# Lipids in human proximal small-intestinal luminal contents sampled by ingestible capsule

Healthy adults on their normal diets swallowed ingestible sampling capsules about three hours after a meal. Each capsule has an enteric coating that dissolves at pH 5.5, the earliest-opening of four capsule types, and then draws in luminal fluid through a one-way valve; it is recovered from stool. The centrifuged supernatant of the collected fluid was extracted with methanol and methyl tert-butyl ether, and the lipid phase was analysed by reversed-phase LC-MS/MS in positive ion mode.

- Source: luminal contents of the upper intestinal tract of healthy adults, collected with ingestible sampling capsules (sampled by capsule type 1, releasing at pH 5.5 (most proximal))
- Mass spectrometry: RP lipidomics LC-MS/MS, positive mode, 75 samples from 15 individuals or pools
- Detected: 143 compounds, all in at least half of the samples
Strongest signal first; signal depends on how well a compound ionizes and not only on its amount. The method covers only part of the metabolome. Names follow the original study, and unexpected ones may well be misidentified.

SPB 18:1;O2: detected in 72 of 75; CAR 18:1: detected in 66 of 75; ST 29:1;O: detected in 66 of 75; SPB 16:1;O2: detected in 74 of 75; TG 48:0; Cholesterol; CAR 14:1: detected in 69 of 75; CAR 16:0: detected in 70 of 75; CAR 18:2: detected in 64 of 75; Cer 34:1;O2: detected in 70 of 75; TG 50:0; TG 50:1; CAR 12:0; TG 52:2; TG 54:3; SPB 18:0;O3: detected in 73 of 75.
CAR 14:2: detected in 59 of 75; TG 46:1; CAR 12:1: detected in 54 of 75; TG 50:2; CAR 13:0: detected in 74 of 75; CAR 18:0; TG 44:0; TG 52:1; CAR 14:0: detected in 64 of 75; Cer 16:0;O2/22:0; CAR 15:2: detected in 73 of 75; TG 8:0_12:0_16:0; Cer 36:1;O2: detected in 66 of 75; ST 27:2;O; Cer 18:0;O2/16:0: detected in 69 of 75; DG 16:0_18:0.
TG 52:3; HexCer 18:1;O2/16:0;O: detected in 63 of 75; PC 36:3; TG 54:1; SPB 20:1;O2: detected in 67 of 75; TG 56:1; TG 42:0; TG 54:4; DG 18:0_18:0; SPB 16:0;O2: detected in 73 of 75; TG 51:1; Cer 18:0;O2/17:0;O: detected in 64 of 75; TG 54:2; TG 48:2; Cer 17:0;O2/15:0; Cer 19:0;O2/17:0;O: detected in 54 of 75.
ST 29:2;O: detected in 69 of 75; TG 10:0_12:0_14:0; TG 58:1; Cer 17:0;O2/17:0;O: detected in 54 of 75; HexCer 18:0;O3/24:0;(2OH): detected in 65 of 75; TG 40:0; CAR 16:2: detected in 72 of 75; DG 16:0_16:0; Cer 40:1;O2: detected in 69 of 75; HexCer 18:1;O2/16:0: detected in 64 of 75; Cer 17:0;O2/16:1;O; PC 34:1; TG 58:2; SE 24:1;O4/4:0: detected in 55 of 75; GlcCer 18:1;O2/22:0: detected in 56 of 75; SPB 20:0;O2: detected in 67 of 75.
Cer 42:1;O2: detected in 67 of 75; TG 18:0_18:1_18:2; CAR 15:3: detected in 74 of 75; TG 12:0_12:0_14:0; HexCer 18:0;O3/23:0;(2OH): detected in 55 of 75; TG 54:5; HexCer 18:0;O3/24:1;(2OH): detected in 59 of 75; TG 51:2: detected in 62 of 75; TG 53:1; TG 52:4; SPB 17:0;O2: detected in 58 of 75; DG 36:2; TG 57:2: detected in 73 of 75; Cer 20:1;O2/22:0;O: detected in 65 of 75; TG 8:0_10:0_12:0; SHexCer 18:1;O2/24:0;O: detected in 54 of 75.
TG 53:2; TG 56:2; TG 52:0; HexCer 18:1;O2/23:0;O: detected in 51 of 75; SPB 19:1;O2: detected in 63 of 75; GlcCer 18:1;O2/24:1: detected in 47 of 75; Cer 17:1;O2/16:0: detected in 59 of 75; TG 51:3; TG 59:2: detected in 74 of 75; NAGly 24:5;O(FA 18:1): detected in 46 of 75; GlcCer 42:1;O2: detected in 43 of 75; TG 44:1: detected in 73 of 75; ST 28:2;O: detected in 54 of 75; CAR 20:0: detected in 67 of 75; Cer 17:0;O2/17:1;O: detected in 61 of 75; TG 50:3.
DG 36:3: detected in 74 of 75; PC 36:2; SHexCer 18:1;O2/22:0;O: detected in 47 of 75; CAR 20:1: detected in 53 of 75; TG 18:1_18:1_18:1;O: detected in 60 of 75; Cer 19:0;O2/16:3;O: detected in 44 of 75; HexCer 20:0;O3/24:0;(2OH): detected in 57 of 75; TG 42:1; GlcCer 34:1;O2: detected in 43 of 75; NAGly 24:4;O(FA 18:1): detected in 45 of 75; SPB 19:0;O2: detected in 54 of 75; Cer 18:0;O2/16:0;O: detected in 58 of 75; NAGly 24:5;O(FA 18:2): detected in 39 of 75; TG 54:6: detected in 71 of 75; SE 24:1;O4/5:0: detected in 41 of 75; Cer 19:0;O2/23:1;O: detected in 43 of 75.
PE 16:0_18:1: detected in 71 of 75; Cer 17:1;O2/18:0;O: detected in 61 of 75; CAR 22:1: detected in 44 of 75; TG 55:2: detected in 70 of 75; DG 34:1: detected in 64 of 75; PC P-36:3 or PC O-36:4: detected in 56 of 75; Cer 19:0;O2/17:1;O: detected in 50 of 75; PC 34:2: detected in 54 of 75; TG 44:2: detected in 70 of 75; HexCer 20:1;O2/24:0;O: detected in 46 of 75; Cer 18:1;O2/17:0;O: detected in 50 of 75; Cer 18:0;O2/16:1;O: detected in 63 of 75; Cer 18:0;O2/24:0;O: detected in 45 of 75; Hex2Cer 18:1;O2/22:0: detected in 38 of 75; MGDG 10:0_18:0: detected in 40 of 75; NAGly 17:0;O(FA 15:0): detected in 55 of 75.
PC 36:1: detected in 58 of 75; LacCer 18:1;O2/24:1: detected in 40 of 75; Cer 18:2;O2/24:0;O: detected in 39 of 75; TG 60:3: detected in 64 of 75; CAR 22:0: detected in 50 of 75; DG 14:0_16:0: detected in 63 of 75; SPB 22:0;O2: detected in 61 of 75; Cer 20:1;O2/24:0: detected in 48 of 75; TG 62:2: detected in 47 of 75; TG 46:2: detected in 55 of 75; TG 18:1_18:2_18:2;1O: detected in 45 of 75; Cer 18:0;O2/26:0;O: detected in 38 of 75; TG 48:3: detected in 39 of 75; DG 34:2: detected in 39 of 75; Cer 18:0;O2/12:0: detected in 40 of 75.

The sphingoid base SPB 18:1;O2 (sphingosine) ranks first and the ceramide Cer 34:1;O2 is also high, consistent with digestion of dietary sphingolipids in the small intestine. Acylcarnitines of varied chain length, dietary triacylglycerols, cholesterol and C29 plant-type sterols are also prominent. Ionisation efficiency differs widely between lipid classes, so ranks compare best within a class. The replicates are repeated samples from 15 individuals, so they are not independent.